Title: UTP--glucose-1-phosphate uridylyltransferase (UGP2) in Equus caballus

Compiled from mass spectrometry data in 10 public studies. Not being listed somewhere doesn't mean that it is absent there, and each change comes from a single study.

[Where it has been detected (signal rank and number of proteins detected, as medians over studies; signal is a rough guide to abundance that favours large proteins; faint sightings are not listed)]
right ventricle | rank 120 of 4600 (1 study)
articular cartilage | rank 140 of 3000 (1 study)
right atrium | rank 170 of 3900 (2 studies, 120 to 220)
left atrium | rank 180 of 3100 (3 studies, 110 to 230)
left ventricle | rank 220 of 3600 (2 studies, 140 to 300)
deep digital flexor tendon | rank 370 of 3900 (1 study)
superficial digital flexor tendon | rank 450 of 4600 (1 study)
yolk sac fluid | rank 180 of 660 (1 study)
common digital extensor tendon | rank 520 of 3800 (1 study)
myofibroblasts | rank 660 of 3200 (1 study)
seminal plasma | rank 340 of 550 (1 study)
endometrium | rank 660 of 2000 (1 study)
dental pulp | rank 450 of 880 (1 study)

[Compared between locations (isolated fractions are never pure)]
Equus caballus; deep digital flexor tendon vs common digital extensor tendon: 1.5× higher (n=19)